## ACVR1 (Activin receptor type-1) in Homo sapiens

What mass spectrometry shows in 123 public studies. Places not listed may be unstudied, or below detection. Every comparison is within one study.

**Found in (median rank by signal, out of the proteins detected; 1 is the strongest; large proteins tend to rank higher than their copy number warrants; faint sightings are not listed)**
IMR-90 cells	no. 2500 of 7500 (1 study)
D283 Med cells	no. 3000 of 9600 (1 study)
proximal tubular epithelial cells	no. 2500 of 6400 (1 study)
iPSC-derived midbrain progenitor cells	no. 2600 of 6700 (1 study)
germinal vesicle oocytes	no. 2500 of 6000 (1 study)
2-cell embryo	no. 2700 of 6100 (1 study)
blood platelets	no. 2200 of 4100 (1 study)
MRC-5 cells (Homo sapiens with Simian adenovirus Y25 with Severe acute respiratory syndrome coronavirus 2)	no. 3000 of 5900 (1 study)
MRC-5 cells	no. 3100 of 5900 (1 study)
LS174T cells	no. 3100 of 6000 (1 study)
platelets	no. 2500 of 3500 (3 studies, 1700 to 2700)
cultured adipocytes	no. 3300 of 6000 (1 study)
hippocampus	no. 3100 of 5300 (1 study)
myotubes	no. 3000 of 4800 (1 study)
fibroblasts	no. 3800 of 7300 (3 studies, 3100 to 4500)
hippocampal graft (Homo sapiens with Mus musculus)	no. 4000 of 7600 (1 study)
LM2 cells	no. 3900 of 7400 (1 study)
SaOS-2 cells	no. 3900 of 7000 (1 study)
hepatic stellate cells	no. 3700 of 6400 (1 study)
dermal fibroblasts	no. 3800 of 6400 (3 studies, 3700 to 5200)
articular chondrocytes	no. 4000 of 7200 (1 study)
PC-3 cells	no. 4600 of 9000 (1 study)
HT-1080 cells	no. 4500 of 8500 (2 studies, 4200 to 4800)
A549-ACE2 cells (Homo sapiens with Severe acute respiratory syndrome coronavirus 2)	no. 3700 of 5700 (1 study)
induced neurons	no. 4400 of 8000 (2 studies, 2700 to 6000)
trophectoderm-like cells	no. 4600 of 8600 (1 study)
HCT116 cells	no. 4600 of 8700 (3 studies, 3800 to 6900)
CA1 region of hippocampus	no. 3600 of 5300 (1 study)
Huh7 cells	no. 4700 of 8600 (4 studies, 4300 to 4700)
synovial membrane	no. 4300 of 7000 (1 study)
mesenchymal stem cells	no. 4200 of 6800 (1 study)
KM12L4a cells	no. 3900 of 5600 (1 study)
fibroblasts (Homo sapiens with Murine respirovirus)	no. 4500 of 7300 (1 study)
iPSC-derived cardiomyocytes	no. 5500 of 11000 (1 study)
Hs 578T cells	no. 4000 of 5800 (1 study)
kidney	no. 4200 of 6400 (1 study)
thoracic aorta	no. 4400 of 6800 (1 study)
Ewing sarcoma cells	no. 4600 of 7300 (1 study)
iPSC-derived astrocytes	no. 4500 of 6900 (2 studies, 4400 to 4600)
valve interstitial cells	no. 4800 of 7600 (1 study)
A673 cells	no. 4400 of 6300 (1 study)
A549 cells	no. 4900 of 7900 (3 studies, 3200 to 6100)
cholangiocytes	no. 4800 of 7500 (1 study)
foreskin fibroblasts	no. 5200 of 9000 (1 study)
H441 cells	no. 4900 of 7700 (2 studies, 4700 to 5100)
SK-MEL-2 cells	no. 4600 of 6600 (1 study)
MDA-MB-231 cells	no. 5600 of 9500 (2 studies, 5100 to 6100)
HepG2 cells	no. 5300 of 8300 (4 studies, 2800 to 6400)
colorectal tumor	no. 5900 of 10000 (1 study)
induced pluripotent stem cells	no. 5200 of 7800 (3 studies, 3300 to 6200)
WM239A cells	no. 5000 of 7200 (1 study)
embryonic stem cells	no. 5700 of 9000 (1 study)
cardiac endothelial cells	no. 5500 of 8400 (1 study)
kidney tubular epithelial cells	no. 5900 of 9200 (1 study)
HUVEC	no. 5700 of 8500 (1 study)
LS180 cells	no. 6400 of 11000 (1 study)
aortic endothelial cells	no. 5700 of 8600 (1 study)
NCI-H929 cells	no. 5700 of 8500 (1 study)
MCF7 cells	no. 5800 of 8600 (1 study)
medulloblastoma	no. 5600 of 8200 (1 study)
liver endothelial cells	no. 5700 of 8400 (1 study)
blood outgrowth endothelial cells	no. 5700 of 8300 (1 study)
medulloblastoma tumor	no. 5700 of 8300 (1 study)
ovarian tumor	no. 6100 of 8900 (1 study)
embryoid bodies	no. 6300 of 9500 (1 study)
prefrontal cortex	no. 6000 of 8500 (1 study)
SK-MEL-28 cells	no. 7400 of 11000 (1 study)

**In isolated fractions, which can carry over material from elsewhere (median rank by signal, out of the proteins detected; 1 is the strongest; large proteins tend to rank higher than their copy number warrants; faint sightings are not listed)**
pancreatic stellate cells, cell surface	no. 310 of 1800 (1 study)
IMR-90 cells, insoluble fraction	no. 950 of 7300 (1 study)
HEK293T cells, extracellular vesicles	no. 610 of 2500 (1 study)
MRC-5 cells, membranes	no. 710 of 2800 (1 study)
plasma cells, cell surface	no. 980 of 3500 (1 study)
A549 cells, late endosomes (Homo sapiens with Influenza A virus)	no. 1900 of 7200 (1 study)
A549 cells, early endosomes (Homo sapiens with Influenza A virus)	no. 2000 of 7400 (1 study)

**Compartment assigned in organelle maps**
plasma membrane	U2OS cells, MRC-5 cells, HFFF2 cells, SGBS preadipocytes, iNeurons, A549 cells

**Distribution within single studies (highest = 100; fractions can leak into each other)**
biliary tract cancer cell lines 100, central nervous system cancer cell lines 87, pleura cancer cell lines 80, thyroid cancer cells 66, down to haematopoietic and lymphoid cancer cell lines 16
BT-549 cells 100, HCC1954 cells 73, HCC1187 cells 50, HCC70 cells 50, down to HCC1937 cells 40
SUM149PT cells 100, HCC38 cells 75, HCC1143 cells 57, BT-20 cells 54, down to HCC1419 cells 39
BT-549 cells 100, MDA-MB-231 cells 57, MDA-MB-453 cells 49, MDA-MB-468 cells 46, down to SUM185PE cells 34
TALL-104 cells 100, COG-LL-355h cells 65, A3 cells 53, SUP-B15 cells 52, down to P12-ICHIKAWA cells 10
NCI-H1437 cells culture medium 100, NCI-H1975 cells culture medium 41, NCI-H23 cells culture medium 23
fractions of MDA-MB-231 cells: small extracellular vesicles 100, blebbisomes 48, motile vesicles 41, large extracellular vesicles 26

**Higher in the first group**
alpha variant SARS-CoV-2 (7 days) vs not infected [human Calu-3 lung adenocarcinoma cells]: 1.3x (n=3)
1% O2 vs 20% O2 for 7 days [primary human coronary artery endothelial cells cultured for 7 days]: quantified only in 1% O2 (n=5)
Sendai virus (8 h) vs uninfected [human fibroblast cells]: 1.3x (n=2)
MG132 (from 2 h after infection) vs no MG132, in vaccinia virus infection at 12 h [human HFFF-TERT fibroblasts]: 1.3x (n=3)
Torin2 (24 h) vs DMSO [human HMC3 microglial cells]: 3x (n=3)
RSL3 vs vehicle (DMSO) [human HT-1080 fibrosarcoma cells]: 1.7x (n=3)
10 mM FAC vs untreated [human Huh7 hepatoma cells]: 1.5x (n=4)
10 mM FAC with copper vs untreated [human Huh7 hepatoma cells]: 1.5x (n=4)
serum starvation (0.01% FBS, 1 day) vs complete medium [proliferative early-passage human IMR90 lung fibroblasts]: 1.6x (n=3)
day 4 vs day 0 of neuronal differentiation [H9 human embryonic stem cells differentiating into induced neurons by NGN2 induction]: 1.9x (n=2)
day 6 vs day 0 of neuronal differentiation [H9 human embryonic stem cells differentiating into induced neurons by NGN2 induction]: 1.6x (n=2)
day 8 vs day 0 of neuronal differentiation [H9 human embryonic stem cells differentiating into induced neurons by NGN2 induction]: 1.6x (n=2)
day 10 vs day 0 of neuronal differentiation [H9 human embryonic stem cells differentiating into induced neurons by NGN2 induction]: 1.7x (n=2)
day 12 vs day 0 of neuronal differentiation [H9 human embryonic stem cells differentiating into induced neurons by NGN2 induction]: 1.4x (n=2)
pro-fibrotic conditions (no bFGF, higher seeding density) vs control (bFGF) [decellularized extracellular matrix deposited by iPSC-derived cardiac fibroblasts]: 2.1x (n=3)
day 7 of neuronal differentiation vs undifferentiated iPSCs [human KOLF2.1J iPSCs differentiated into neurons in culture]: 2.8x (n=5)
day 10 of neuronal differentiation vs undifferentiated iPSCs [human KOLF2.1J iPSCs differentiated into neurons in culture]: 2.7x (n=5)
day 14 of neuronal differentiation vs undifferentiated iPSCs [human KOLF2.1J iPSCs differentiated into neurons in culture]: 2.6x (n=5)
day 21 of neuronal differentiation vs undifferentiated iPSCs [human KOLF2.1J iPSCs differentiated into neurons in culture]: 2.3x (n=5)
day 7 of differentiation vs day 0 iPSCs [human Ff-I01 iPSCs differentiated into hepatocyte-like cells in 2D culture]: 1.6x (n=3)
day 11 of differentiation vs day 0 iPSCs [human Ff-I01 iPSCs differentiated into hepatocyte-like cells in 2D culture]: 2.4x (n=3)
day 13 of differentiation vs day 0 iPSCs [human Ff-I01 iPSCs differentiated into hepatocyte-like cells in 2D culture]: 4.6x (n=3)
day 17 of differentiation vs day 0 iPSCs [human Ff-I01 iPSCs differentiated into hepatocyte-like cells in 2D culture]: 2.5x (n=2)
day 21 of differentiation vs day 0 iPSCs [human Ff-I01 iPSCs differentiated into hepatocyte-like cells in 2D culture]: 1.5x (n=3)
ATP6V1E1 knockdown vs non-targeting control [lysosomes isolated by Lyso-IP from human K562 CRISPRi cells (total lysosomal extract)]: 1.6x (n=3)
LIN28A overexpression vs empty vector [human K562 cells stably transduced with a lentiviral vector]: 1.4x (n=3)
differentiation day 1 (24 h) vs proliferating myoblasts (day -1) [immortalized human KM155C25 skeletal muscle satellite cells]: 1.7x (n=3)
differentiation day 2 (48 h) vs proliferating myoblasts (day -1) [immortalized human KM155C25 skeletal muscle satellite cells]: 1.4x (n=3)
differentiation day 3 (72 h) vs proliferating myoblasts (day -1) [immortalized human KM155C25 skeletal muscle satellite cells]: 1.5x (n=3)
differentiation day 4 (96 h) vs proliferating myoblasts (day -1) [immortalized human KM155C25 skeletal muscle satellite cells]: 1.5x (n=3)
STARD7 shRNA knockdown vs control shRNA [human MCF7 breast cancer cells]: 2.2x (n=3)
long-term estrogen deprivation vs parental regular medium [human MCF7 breast cancer cells]: 1.8x (n=3)
palbociclib (7 days) vs DMSO, in serum-containing medium [human MDA-MB-231 breast cancer cells]: 1.5x (n=2)
DOT1L inhibitor plus EZH2 inhibitor vs DMSO [human OCI-Ly8 diffuse large B cell lymphoma cells]: 2x (n=4)
day 18 vs day 0 of neuronal induction, 3D culture [human ReNcell neural stem cells differentiated into neurons]: 1.4x (n=2)
differentiation for 10 days vs undifferentiated, wild type [human SH-SY5Y neuroblastoma cells]: 2x (n=3)
EZH2 inhibitor vs DMSO [human SU-DHL-6 diffuse large B cell lymphoma cells]: 1.7x (n=4)
DOT1L inhibitor plus EZH2 inhibitor vs DMSO [human SU-DHL-6 diffuse large B cell lymphoma cells]: 1.8x (n=4)
tRNALeu(TAA) transfection vs no tRNA, both with 100 nM camptothecin [human TOV-112D ovarian cancer cells treated with transfection reagent]: 1.7x (n=3)
chloroquine vs untreated [small extracellular vesicles from human triple-negative breast cancer cells]: 1.5x (n=3)
2% DMSO vs N2B27 medium without DMSO [human naive pluripotent stem cells differentiated in 2D culture toward trophectoderm]: 1.6x
temozolomide for 21 days vs untreated [human U251 glioblastoma cells under continuous temozolomide treatment]: 1.6x (n=5)

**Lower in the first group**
vaccinia virus infection (18 h) vs mock [human HFFF-TERT fibroblasts, cell-surface glycoprotein enrichment]: 1.6x (n=2)
NCGC-6782 (1 µM, 24 h) vs DMSO [human HT-1080 cells]: 1.8x (n=4)
replicative senescent vs proliferative, both ATP-supplemented [NP-40-soluble fraction of human IMR90 lung fibroblasts]: 1.6x (n=4)
DMAG-17 (3 days) vs untreated [proliferative early-passage human IMR90 lung fibroblasts]: 2.9x (n=3)
iPSC 201B7 vs parental dermal fibroblasts [human induced pluripotent stem cells 201B7 vs human dermal fibroblasts HDF1388 in culture]: 1.9x (n=3)
IGF1 supplementation vs none, day 3 of differentiation [primary human myotubes differentiated in culture from skeletal muscle myoblasts in serum-free medium]: 4.3x (n=4)
IFN-γ (48 h) vs no IFN-γ, both with negative control siRNA [human NCI-H1944 lung adenocarcinoma cells]: 1.5x (n=3)
RMC-7977 (168 h) vs DMSO [human PANC-1 pancreatic cancer cells]: 1.9x (n=3)
500 nM brequinar (7 days) vs DMSO [human PaTu-8902 pancreatic cancer cells]: 1.5x (n=3)
5 uM brequinar (7 days) vs DMSO [human PaTu-8902 pancreatic cancer cells]: 2.1x (n=3)
day 3 vs day 0 of neuronal induction, 2D culture [human ReNcell neural stem cells differentiated into neurons]: 1.3x (n=2)
day 8 vs day 0 of neuronal induction, 2D culture [human ReNcell neural stem cells differentiated into neurons]: 1.7x (n=2)
day 18 vs day 0 of neuronal induction, 2D culture [human ReNcell neural stem cells differentiated into neurons]: 2.2x (n=2)
palbociclib alone (enlarged) vs palbociclib plus Torin1 for 6 days [human RPE1 cells arrested in G1 with palbociclib]: 1.5x (n=3)
enlarged cells vs contact-inhibited cells, both in palbociclib for 6 days [human RPE1 cells arrested in G1 with palbociclib]: 1.6x (n=3)

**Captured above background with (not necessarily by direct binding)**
anti-PD-L1 proximity biotinylation pull-down vs IgG1 isotype control [streptavidin pull-downs of surface proximity-biotinylated proteins from human BLM melanoma cells]: 3.5x (n=3)
mEGFP-SEC22B pull-down vs mEGFP alone pull-down [GFP-Trap pull-downs from lentivirally transduced human HUVECs]: quantified only in SEC22B-GFP (n=3)
GFP-TSPN6 pull-down vs GFP alone [anti-GFP pull-downs from human MCF-7 cells overexpressing GFP-tagged proteins vs anti-GFP pull-downs from human MCF-7 cells overexpressing GFP]: quantified only in GFP-TSPN6 (n=4)
1 µM XO44 probe vs no probe (DMSO only) [XO44 probe pull-downs from human MV4-11 cells]: quantified only in Probe only (n=2)

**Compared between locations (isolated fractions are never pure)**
membrane/organelle fraction vs cytosol, resting cells [Homo sapiens CD4+ T cells]: 2.3x higher (n=3)
isolated cerebral vessels vs bulk cortical tissue [cortical brain tissue of healthy adult humans]: 10x higher (n=4)
nuclear vs cytoplasmic fraction, mock-infected [Homo sapiens foreskin fibroblasts]: 4x higher (n=3)
MoVes vs small EVs [extracellular vesicles from human MDA-MB-231 breast cancer cells]: 2.3x lower (n=3)
nucleus vs cytosol [human neural stem cells]: 1.8x higher (n=4)
extracellular vesicles vs whole cell lysate [Homo sapiens trophectoderm stem cells]: quantified only in EVs (n=6)